== BP0465 (Probable aldehyde dehydrogenase) in Bordetella pertussis ==

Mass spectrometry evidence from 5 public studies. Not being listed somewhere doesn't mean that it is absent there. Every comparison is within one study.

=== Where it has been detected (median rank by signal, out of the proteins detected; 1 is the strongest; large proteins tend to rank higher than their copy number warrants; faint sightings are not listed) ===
cultured cells: rank 680 of 1500 (4 studies, 520 to 990)

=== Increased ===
Bordetella pertussis Tohama I cultured in Steiner-Scholte medium | hfq deletion vs wild type, both in iron-depleted medium | 1.6x (n=4)
Bordetella pertussis Tohama I cultured in Steiner-Scholte medium | iron-depleted vs iron-replete medium, hfq mutant | 2.4x (n=4)
Bordetella pertussis Tohama I cells from batch bioreactor cultures in chemically defined Stainer-Scholte-derived medium | 18 h 45 min vs 12 h of batch culture | 1.9x (n=3)
Bordetella pertussis Tohama I cells grown in Stainer-Scholte medium | 50 mM MgSO4 modulating conditions vs non-modulating conditions, in wild type | 1.6x (n=5)